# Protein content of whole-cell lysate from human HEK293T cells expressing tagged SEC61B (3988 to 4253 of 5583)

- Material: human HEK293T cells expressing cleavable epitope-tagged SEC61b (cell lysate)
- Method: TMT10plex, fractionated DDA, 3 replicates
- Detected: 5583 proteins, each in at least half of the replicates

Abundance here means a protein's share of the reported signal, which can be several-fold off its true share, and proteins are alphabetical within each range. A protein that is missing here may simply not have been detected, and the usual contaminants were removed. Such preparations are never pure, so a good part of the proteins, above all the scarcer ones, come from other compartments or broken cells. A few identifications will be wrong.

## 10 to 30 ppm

- AARSD1
- ABCA2
- ACADVL
- ADCY3
- ADCY6
- ADNP2
- AIF1L
- AK3
- AKAP11
- AKR1A1
- ALG6
- AP1G2
- AP3S2
- ARF6
- ARHGAP10
- ARHGEF26
- ARMH3
- ASPM
- ATF2
- ATP5MF
- ATXN3
- BID
- C1orf198
- C1orf21
- CAMK2D
- CAMSAP3
- CASP6
- CDC23
- CDC42EP1
- CDK7
- CDV3
- CEP85
- CEP97
- CHMP2A
- CHPF2
- CLASRP
- CLGN
- CLK2
- CLMN
- CNTLN
- CNTRL
- COMMD9
- CSNK1G2
- CTSB
- CWF19L1
- DACH1
- DCAF10
- DCBLD1
- DECR1
- DENR
- DHRS11
- DIP2C
- DIS3L2
- DNAAF2
- DNAJB2
- DUSP23
- EARS2
- EFR3A
- ELOA
- ELP3
- EMC3
- ENDOD1
- ENTPD5
- EOGT
- EPC1
- EPHA7
- ERGIC2
- EXO1
- FAIM
- FARS2
- FIP1L1
- FPGS
- GABARAPL2
- GALNS
- GDAP1
- GFPT2
- GGA1
- GIT1
- GIT2
- GLIPR2
- GMPR
- GNPTAB
- GOLPH3L
- GPATCH11
- GPC6
- GRK3
- GTF2E2
- GTF2H1
- GTPBP10
- GULP1
- GZF1
- HAUS6
- HMGB3
- HMGCR
- HMOX1
- IDH3G
- INTS1
- INTS3
- ITGAV
- JMY
- JPT2
- KCTD3
- KDM1B
- KDM4C
- KDM5A
- KIAA1549
- KTI12
- L2HGDH
- LENG1
- LMO7
- LRP2
- LRRC42
- LSM11
- LZTS2
- MAGI3
- MAN2A1
- MANEA
- MAP2K7
- MAP4K5
- MAPK14
- MCU
- MED24
- MFSD8
- MIEN1
- MMS22L
- MRPL23
- MRPL28
- MRPS17
- MRTFA
- MTMR3
- N4BP2
- NAAA
- NAGK
- NDUFA5
- NDUFAF3
- NDUFC2
- NEB
- NF2
- NFX1
- NME3
- NR2F6
- NRBP1
- NT5DC3
- NUDCD1
- NUP54
- NUTF2
- OCLN
- ORC2
- ORC5
- OSBPL5
- OSER1
- OTUD3
- OTULIN
- PAK1
- PALM
- PANK3
- PANK4
- PARG
- PAXIP1
- PCDH9
- PDIA5
- PDXP
- PEBP1
- PEX11B
- PHKB
- PIK3C3
- PIKFYVE
- PINX1
- PLS1
- PM20D2
- PODXL
- POGZ
- POLDIP3
- PPP1R9A
- PRAF2
- PRKRIP1
- PRR11
- PSME4
- PSMF1
- PTPMT1
- PVR
- RAD54L2
- RAI1
- RALGAPA1
- RALGPS2
- RANBP9
- RB1CC1
- RBFA
- RBM45
- RBM7
- RCOR3
- RDH10
- RHOG
- RHOT2
- RLIM
- RMDN3
- RNF11
- ROR1
- RPGRIP1L
- RSRC2
- RUFY3
- SAP130
- SCFD2
- SCRN3
- SCYL2
- SEMA3D
- SGPP1
- SLC25A1
- SLU7
- SMG6
- SMG8
- SMG9
- SMIM26
- SMURF1
- SMYD5
- SNRPF
- SNX30
- SNX4
- SPOUT1
- SRP19
- SSNA1
- STAM
- SUDS3
- SVIL
- TAB2
- TACC2
- TACO1
- TBC1D31
- TBC1D5
- TBCC
- TBL1XR1
- TENT4A
- TERF1
- TEX2
- THG1L
- THOC6
- THUMPD3
- TICRR
- TMUB2
- TRMT11
- TTC17
- TTYH3
- TWF2
- TXNL4B
- UBAC1
- UBE2I
- UBE2J1
- UBFD1
- UBN1
- USP19
- USP20
- USP8
- VKORC1
- VPS13B
- WASF1
- WDR91
- YPEL5
- ZBTB10
- ZBTB3
- ZBTB8OS
- ZC3H8
- ZCCHC3
- ZMYND11
- ZNF354B
- ZNF362
- ZNHIT6